# Glycoprotein membrane precursor GPI-anchored (At1g54860) in Arabidopsis thaliana

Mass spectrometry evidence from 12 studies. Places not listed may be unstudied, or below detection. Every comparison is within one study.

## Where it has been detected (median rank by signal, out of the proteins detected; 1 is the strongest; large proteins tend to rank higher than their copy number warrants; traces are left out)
  dry seed [no. 160 of 2800 (1 study)]
  seedling [no. 1200 of 4700 (7 studies, 150 to 4200)]
  seed [no. 680 of 1000 (1 study)]
  shoot [no. 2200 of 3100 (1 study)]

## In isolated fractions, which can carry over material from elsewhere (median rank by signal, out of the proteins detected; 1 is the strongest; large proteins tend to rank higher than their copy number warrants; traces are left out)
  seedling, heat-stable proteome [no. 6 of 650 (1 study)]
  germinating seed, heat-stable proteome [no. 11 of 490 (1 study)]
  seed, heat-stable proteome [no. 28 of 250 (1 study)]
  root, plasma membrane [no. 880 of 4800 (1 study)]

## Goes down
  seedlings of Arabidopsis thaliana Col-0; gun1-101 clpc1 double mutant (20 days) vs wild type (11 days): 1.9-fold (n=3)
  whole seedlings of Arabidopsis thaliana Col-0 grown 3 days in the dark; 48 h white light vs 0 h (etiolated): 3.8-fold (n=3)
  whole seedlings of Arabidopsis thaliana Col-0 grown 3 days in the dark; 96 h white light vs 0 h (etiolated): 4.5-fold (n=3)
  3-day-old Arabidopsis thaliana seedlings; heterozygous uS10c deletion vs wild type: 1.6-fold (n=3)